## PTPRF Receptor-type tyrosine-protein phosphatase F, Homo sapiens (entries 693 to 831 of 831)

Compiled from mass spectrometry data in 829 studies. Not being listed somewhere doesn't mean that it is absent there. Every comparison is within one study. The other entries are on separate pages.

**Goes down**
doxycycline-induced EWSR1-ERG knockdown vs untreated [human CHLA-25 Ewing sarcoma cells with doxycycline-inducible EWSR1-ERG shRNA]: 1.7x (n=3)
colorectal cancer tumor vs adjacent normal tissue [colon tissue from colorectal cancer patients]: 1.8x (n=45)
inflamed Crohn's disease vs non-IBD control [colon mucosa from surgical resections of humans]: 1.7x (n=8)
colorectal cancer vs adenoma [colorectal carcinoma tissue vs colorectal adenoma tissue]: 1.7x (n=30)
STM METTL3 inhibitor vs DMSO [secreted proteins in conditioned medium of cultured human cells]: 1.4x (n=4)
toxic epidermal necrolysis vs healthy skin [pan-cytokeratin-positive keratinocytes laser-microdissected from FFPE skin biopsies of people]: 2.1x (n=5)
Barrett's esophagus vs normal esophagus [esophageal biopsies from humans]: 2.2x (n=5)
doxycycline-induced EWSR1-FLI1 knockdown vs untreated [human EW-22 Ewing sarcoma cells with doxycycline-inducible EWSR1-FLI1 shRNA]: 1.7x (n=3)
doxycycline-induced EWSR1-ERG knockdown vs untreated [human EW-3 Ewing sarcoma cells with doxycycline-inducible EWSR1-ERG shRNA]: 1.9x (n=3)
HSV-1 infection 36 h vs 0 h [human gingival fibroblasts cultured in vitro]: 1.6x (n=3)
HSV-1 infection 72 h vs 0 h [human gingival fibroblasts cultured in vitro]: 1.9x (n=3)
5 µM FRB44 vs untreated [patient-derived GNS166 glioma stem cells cultured as adherent neural stem cell cultures]: 1.9x (n=4)
5 µM FRB56 vs untreated [patient-derived GNS166 glioma stem cells cultured as adherent neural stem cell cultures]: 2x (n=4)
CSC-enriched spheroids in serum-free 3D culture vs adherent parental cells in serum-containing medium [human HCT116 colorectal cancer cells]: 2.9x (n=3)
SDHA knockout vs control [human HEK293 cells]: 1.5x (n=3)
HNF4A DNA-binding domain deletion vs wild type, at day 9 [hepatic progenitor cells (day 9 of differentiation) derived from human embryonic stem cells]: 2.1x (n=4)
HNF4A SUMO consensus motif mutant (K365R, D367A) vs wild type, at day 9 [hepatic progenitor cells (day 9 of differentiation) derived from human embryonic stem cells]: 3.3x (n=4)
HNF4A DNA-binding domain deletion vs wild type, at day 16 [immature hepatocytes (day 16 of differentiation) derived from human embryonic stem cells]: 5x (n=4)
diclofenac plus interleukin-6 vs interleukin-6 alone [human HepG2 hepatoma cells]: 2.4x (n=3)
diclofenac vs DMSO vehicle [human HepG2 hepatoma cells]: 2.6x (n=3)
vaccinia virus infection (18 h) vs mock [human HFFF-TERT fibroblasts, cell-surface glycoprotein enrichment]: 1.9x (n=2)
narciclasine (24 h) vs DMSO [human HMC3 microglial cells]: 3.5x (n=3)
PSTK knockout vs wild type, both treated with BSO [human HT-1080 cells]: 1.6x (n=5)
MERS-CoV infection (24 h) vs mock [human Huh7 hepatoma cells]: 1.8x (n=3)
Zika virus infection vs mock, in empty-vector control cells [human Huh7.5 hepatoma cells transduced with lentivirus]: 1.6x (n=4)
replicative senescent vs proliferative [NP-40-insoluble fraction of human IMR90 lung fibroblasts]: 1.6x (n=4)
replicative senescent vs proliferative, both ATP-supplemented [NP-40-insoluble fraction of human IMR90 lung fibroblasts]: 1.6x (n=4)
replicative senescent vs proliferative [NP-40-soluble fraction of human IMR90 lung fibroblasts]: 1.6x (n=4)
replicative senescent vs proliferative [total lysate of human IMR90 lung fibroblasts]: 1.5x (n=4)
Inflachromene (5 days) vs untreated [proliferative early-passage human IMR90 lung fibroblasts]: 2.8x (n=3)
hydrogen peroxide (2 h, lysed 24 h later) vs untreated [proliferative early-passage human IMR90 lung fibroblasts]: 1.5x (n=3)
day 1 vs day 0 of neuronal differentiation [H9 human embryonic stem cells differentiating into induced neurons by NGN2 induction]: 1.3x (n=2)
day 2 vs day 0 of neuronal differentiation [H9 human embryonic stem cells differentiating into induced neurons by NGN2 induction]: 1.7x (n=2)
day 7 of neuronal induction vs undifferentiated iPSCs [human iPSC-derived cells carrying doxycycline-inducible NGN2, cultured feeder-free]: 2x (n=3)
Crohn's disease vs healthy control [intestinal biopsies (ileum or colon) from newly diagnosed, treatment-naive patients and healthy controls]: 3x (n=67)
JC polyomavirus infection (day 21) vs mock infection [small extracellular vesicles from the supernatant of human iPSC-derived astrocytes]: 1.5x (n=4)
JC polyomavirus infection (day 28) vs mock infection [small extracellular vesicles from the supernatant of human iPSC-derived astrocytes]: 1.9x (n=4)
TNFα and IL-1β stimulation (14 days) vs unstimulated [small extracellular vesicles from the supernatant of human iPSC-derived astrocytes]: 6.7x (n=5)
iPSC-derived endothelial cells (day 21) vs undifferentiated iPSCs [human iPSC-derived endothelial cells vs human induced pluripotent stem cells]: 4x (n=3)
day 3 vs day 0 of doxycycline-induced NGN3 differentiation [human NGN3-inducible iPSC-derived neurons (NGN3m line) differentiated in culture]: 1.8x (n=3)
erdafitinib-resistant vs parental [human JMSU1 bladder cancer cells]: 2.2x (n=3)
10 nM R1881 vs ethanol vehicle [human LNCaP cells grown in charcoal-stripped serum medium]: 1.6x (n=3)
compound T (48 h) vs DMSO [human LNCaP cells]: 2.9x (n=3)
FGF2 (24 h) vs control [human MCF-7 breast cancer cells]: 2x (n=3)
FGF4 (24 h) vs control [human MCF-7 breast cancer cells]: 2.2x (n=3)
long-term estrogen-deprived (LTED) vs parental, both serum-starved and unstimulated [human MCF7 breast cancer cells]: 1.9x (n=3)
tamoxifen-resistant (TAMR) vs parental, both serum-starved and unstimulated [human MCF7 breast cancer cells]: 3.6x (n=3)
long-term estrogen-deprived (LTED) cells in their own estrogen-free medium vs parental cells in normal medium [human MCF7 breast cancer cells]: 1.5x (n=3)
day 10 vs day 1 of differentiation, without IGF1 [primary human myotubes differentiated in culture from skeletal muscle myoblasts in serum-free medium]: 2.6x (n=4)
SARS-CoV-2 infection (72 h) vs mock infection [primary human nasal epithelial cells differentiated at air-liquid interface]: 2.1x (n=6)
RMC-7977 (168 h) vs DMSO [human PANC-1 pancreatic cancer cells]: 2x (n=3)
5 uM brequinar (7 days) vs DMSO [human PaTu-8902 pancreatic cancer cells]: 1.8x (n=3)
PC3 prostate cancer cells vs benign RWPE-1 cells, both in MEM [human PC3 prostate cancer cells vs human RWPE-1 benign prostate epithelial cells]: 1.8x (n=3)
compound T (48 h) vs DMSO [human PC3 cells]: 1.6x (n=3)
12 h after enzymatic dissociation vs undissociated monolayer [human induced pluripotent stem cell-derived retinal pigment epithelium monolayers]: 1.6x (n=3)
palbociclib alone (enlarged) vs palbociclib plus Torin1 for 6 days [human RPE1 cells arrested in G1 with palbociclib]: 1.3x (n=3)
CDS2 knockout vs control sgRNA [human SK-MEL-2 melanoma cells]: 1.6x (n=4)
postoperative leakage vs no leakage, day 3 after surgery [postoperative abdominal drain fluid from patients after pancreatic surgery]: 2x (n=14)
FGF1 for 72 h vs untreated, FGFR2 knockout [human T47D breast cancer cells]: 1.6x (n=3)
LPS (100 ng/ml, 24 h) vs untreated [human THP-1 monocytic cells]: 3.2x (n=3)
Semliki Forest virus infection vs mock [human THP-1 cells]: 3.4x (n=4)
40 nM bis-HTE-dd-cGAMP for 18 h vs untreated [human THP-1 monocytic cells]: 1.6x (n=4)
10 µM L41 (72 h) vs untreated [human U251 glioblastoma cells]: 3.7x (n=3)
DYRK1A knockdown (doxycycline 72 h) vs same cells without doxycycline [human U251 glioblastoma cells carrying doxycycline-inducible shRNA]: 2.2x (n=3)
H2O2 (60 min) vs untreated [chromatin fraction of human U2OS cells]: 2.7x (n=4)
laminar shear stress vs static [human umbilical vein endothelial cells (HUVEC) cultured under flow or static conditions]: 2.9x (n=4)
laminar vs oscillatory shear stress [human umbilical vein endothelial cells (HUVEC) cultured under flow or static conditions]: 2x (n=4)

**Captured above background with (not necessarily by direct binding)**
FLAG-SPSB1 pull-down vs empty vector pull-down [anti-FLAG pull-downs from human 293FT cells]: 14x (n=4)
HA-SARS-CoV-2 ORF3 pull-down vs control pull-down [anti-HA pull-downs from human A549 cells expressing HA-tagged viral proteins]: 11x (n=4)
anti-PD-L1 proximity biotinylation pull-down vs IgG1 isotype control [streptavidin pull-downs of surface proximity-biotinylated proteins from human BLM melanoma cells]: 4x (n=3)
biotin vs no biotin in MyrPalm-BirA* cells [streptavidin pull-downs from human cells expressing MyrPalm-BirA*]: quantified only in MyrPalm plus biotin (n=4)
biotin vs no biotin in MyrPalm-BirA* cells [streptavidin pull-downs from sucrose-gradient fractions of human cells expressing MyrPalm-BirA*]: quantified only in MyrPalm plus biotin (n=3)
MyrPalm-BirA* with biotin vs non-targeted BirA* [streptavidin pull-downs from sucrose-gradient fractions of human cells expressing MyrPalm-BirA* vs streptavidin pull-downs from sucrose-gradient fractions of human cells expressing BirA*]: quantified only in MyrPalm plus biotin (n=2)
ATP5A pull-down vs mitochondrial-targeted control, empty vector, DMSO [streptavidin pull-downs of mitochondrial fractions from human cultured cells expressing TurboID (BF) fusions]: 2.3x (n=3)
furan-biotin BF with NBS oxidation vs DMSO only [avidin pull-downs from cultured human epithelial cells surface-labelled on ice]: quantified only in BF + NBS (n=3)
furan-biotin BF6 with NBS oxidation vs DMSO only [avidin pull-downs from cultured human epithelial cells surface-labelled on ice]: quantified only in BF6 + NBS (n=3)
x-alk-TA probe with UV vs without UV [neutravidin pull-downs of clicked probe-labeled proteins from human epithelial cancer cells]: quantified only in x-alk-TA UV (n=4)
EZH1 pull-down vs IgG control, cycling cells [anti-EZH1 pull-downs from human fibroblasts vs anti-IgG pull-downs from human fibroblasts]: 2.5x (n=3)
FLAG-ACAD11 pull-down vs empty vector control pull-down [anti-FLAG pull-downs from human HEK293 cells]: 2.2x (n=5)
SLC6A8 wild-type pull-down vs GFP alone [Strep-Tactin pull-downs from human HEK293 Jump-In cells expressing Strep-HA tagged bait]: quantified only in SLC6A8 WT (n=2)
SLC4A4 pull-down vs GFP alone [StrepTactin pull-downs from doxycycline-induced human HEK 293 cells overexpressing a Strep-HA-tagged bait]: quantified only in SLC4A4 (n=2)
TMEM192-3xHA vs TMEM192-2xFLAG IP, in parental cells [lysosome immunoprecipitations from human 293T cells expressing tagged TMEM192]: 3.2x (n=4)
biotinylated glycoproteins vs non-biotinylated background, TECPR2 mutant cells [culture medium of human 293T cells]: quantified only in MUT secretome (n=4)
biotinylated glycoproteins vs non-biotinylated background, parental cells [cell surface of human 293T cells]: 110x (n=4)
biotinylated glycoproteins vs non-biotinylated background, TECPR2 mutant cells [cell surface of human 293T cells]: 330x (n=4)
PXN full-length pull-down vs eDHFR control [Virotrap particle anti-FLAG pull-downs from human HEK293T cells]: 2.2x (n=3)
PXN N-terminal proteoform pull-down vs eDHFR control [Virotrap particle anti-FLAG pull-downs from human HEK293T cells]: 2.2x (n=3)
3xFLAG-SidL-H571A pull-down vs 3xFLAG-GFP pull-down [anti-FLAG pull-downs from human HEK293T cells transfected with 3xFLAG-tagged constructs]: quantified only in SidL-H571A bait (n=3)
mEGFP-SEC22B pull-down vs mEGFP alone pull-down [GFP-Trap pull-downs from lentivirally transduced human HUVECs]: quantified only in SEC22B-GFP (n=3)
GFP-TSPN6 pull-down vs GFP alone [anti-GFP pull-downs from human MCF-7 cells overexpressing GFP-tagged proteins vs anti-GFP pull-downs from human MCF-7 cells overexpressing GFP]: 240x (n=4)
Flag-UBL3 pull-down vs Flag empty vector [anti-FLAG pull-downs from human MDA-MB-231 cells]: 7.3x (n=3)
Flag-UBL3 pull-down vs Flag-UBL3 C113/114A mutant pull-down [anti-FLAG pull-downs from human MDA-MB-231 cells]: 25x (n=3)
TLR7 probe vs IgG control [streptavidin pull-downs of cell-surface proximity-labelled human MEL562 melanoma cells]: quantified only in TLR7 probe (n=3)
biotin-labelled surface pull-down vs no-biotin control [surface-biotinylated proteins from human NCH82 glioblastoma cells]: quantified only in NCH82 biotin (n=3)
Ac4GalNAz-labelled pull-down vs vehicle (DMSO) pull-down [streptavidin pull-downs of newly synthesized extracellular matrix proteins from human NCI-H358 lung carcinoma cell tumoroids]: 4.4x (n=4)
mouse anti-ITM2B pull-down vs mouse IgG control [anti-ITM2B immunoprecipitates from post-mortem human retina]: 14x (n=3, technical repeats)
StcE E447D pull-down vs unenriched lysate [StcE E447D mucin pull-downs from human SK-BR-3 breast cancer cell lysate vs human SK-BR-3 breast cancer cell lysate]: 16x (n=3)
basolateral biotinylated pull-down vs non-biotinylated background [NeutrAvidin pull-downs from polarized human T84 cell monolayers on transwell inserts]: 2.9x (n=4)
MCL1 pull-down vs control IgG, in control siRNA cells [immunoprecipitates from human U2OS cells]: quantified only in MCL1 IP, control siRNA (n=3)
MCL1 pull-down vs control IgG, in HUWE1 siRNA cells [immunoprecipitates from human U2OS cells]: quantified only in MCL1 IP, HUWE1 knockdown (n=3)

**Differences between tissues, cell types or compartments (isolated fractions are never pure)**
late vs early endosomes, infected without amphotericin B [Homo sapiens A549 cells]: 1.6x lower (n=3)
primary adipocytes vs stromal vascular fraction [Homo sapiens]: 1.6x higher (n=7)
blood outgrowth endothelial cells vs umbilical vein endothelial cells, both untreated [Homo sapiens]: 1.7x higher (n=3)
P2 subpopulation vs unfractionated bulk sEVs [Homo sapiens cardiac progenitor cells extracellular vesicles]: quantified only in P2 middle (n=4)
isolated cerebral vessels vs bulk cortical tissue [cortical brain tissue of healthy adult humans]: 4.5x lower (n=4)
supermeres vs extracellular vesicle pellet, 2D culture [conditioned medium of human DiFi colorectal cancer cells]: 4.7x higher (n=3)
supermeres vs extracellular vesicle pellet, 3D culture [conditioned medium of human DiFi colorectal cancer cells]: 4.5x higher (n=3)
non-vesicular fraction vs small EVs [conditioned medium of human DiFi colorectal cancer cells grown in a 3D hollow-fiber bioreactor]: quantified only in Small EVs (n=4)
plasma membrane vs crude membrane in HBMEC/ciB cells [Homo sapiens HBMEC/ciB cells]: 1.6x higher (n=3)
HBMEC/ciB vs hCMEC/D3 plasma membrane [Homo sapiens plasma membrane]: 2.4x higher (n=3)
nuclear fraction vs cytoplasmic fraction [Homo sapiens HEK293F cells]: 2.5x higher (n=4)
microsomes vs cell lysate [human HEK293T cells expressing cleavable epitope-tagged REEP5]: 1.5x higher (n=3)
HepG2 cells vs PH5CH hepatocytes [Homo sapiens]: 2.1x higher (n=3)
HT-29 cells vs iPSCs [Homo sapiens]: 1.6x higher (n=3)
HUVECs vs iPSCs [Homo sapiens]: 2.2x lower (n=3)
neurites vs somata, wild-type ZNF804A [Homo sapiens iPSC-derived cortical neurons]: 1.8x higher (n=5)
30,000 g pellet vs 10,000 g pellet [extracellular vesicles from conditioned medium of human Jurkat cells]: 2.5x higher (n=3)
100,000 g pellet vs 10,000 g pellet [extracellular vesicles from conditioned medium of human Jurkat cells]: 5.5x higher (n=3)
KURAMOCHI vs NIHOVCAR3 cells [Homo sapiens]: 2.1x higher (n=6)
extracellular vesicle fraction vs soluble factor fraction [serum-free conditioned medium of human MRC5 lung fibroblasts]: 5.3x lower (n=5)
nucleus vs cytosol [human neural stem cells]: 1.5x lower (n=4)
RKO cells vs iPSCs [Homo sapiens]: 1.4x higher (n=3)
RS4;11 B-ALL cells vs EBV B lymphoblastoid cells [Homo sapiens cell surface]: 73x higher (n=3)
SCC-25 cells vs HSC-6 cells [Homo sapiens]: 1.8x higher (n=3)
small extracellular vesicles vs cell lysate [human SW620 colorectal cancer cells]: quantified only in SW620 sEV (n=3)
large extracellular vesicles vs cell lysate [human SW620 colorectal cancer cells]: quantified only in SW620 lEV (n=3)
small membrane-bound remnants vs cell lysate [human SW620 colorectal cancer cells]: quantified only in SW620 sMB-R (n=3)
extracellular vesicles vs whole cell lysate [Homo sapiens trophectoderm stem cells]: quantified only in EVs (n=6)
whole adipose tissue vs stromal vascular fraction [Homo sapiens]: 2.5x higher (n=7)

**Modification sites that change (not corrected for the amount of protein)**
K1295 ubiquitination (GlyGly-Lys) (P10586): SARS-CoV-2 infection (24 h) vs mock [human A549-ACE2 cells]: 1.8x higher (n=4)
S1293 phosphorylation (P10586): brigatinib (2.5 µM, 24 h) vs untreated [human OVCAR-8 ovarian cancer cells]: 1.7x higher (n=3)
S1293 phosphorylation (P10586): copanlisib (24 h) vs vehicle control (24 h) [human pancreatic ductal adenocarcinoma cells]: 2.1x lower (n=3)
S1294 phosphorylation (P10586): copanlisib (24 h) vs vehicle control (24 h) [human pancreatic ductal adenocarcinoma cells]: 1.8x lower (n=3)
S1305 phosphorylation (P10586): HBSS starvation (1 h) vs fed DMEM [human A549 cells]: 2.7x higher (n=6)
S1305 phosphorylation (P10586): 10% serum (10 min) vs untreated [human HaCaT cells]: 2.5x higher (n=4)
S1305 phosphorylation (P10586): 10% serum (10 min) vs untreated [human ML-1 cells]: 2.9x higher (n=4)
S1310 phosphorylation (P10586): 10% serum (10 min) vs untreated [human DLD-1 cells]: 3.4x lower (n=4)
Y1621 phosphotyrosine (P10586): pirtobrutinib vs DMSO in wild-type BTK cells [human TMD8 lymphoma cells expressing BTK]: 2.3x higher (n=2)
Y1621 phosphotyrosine (P10586): pirtobrutinib vs DMSO in BTK L528W cells [human TMD8 lymphoma cells expressing BTK]: 1.8x higher (n=3)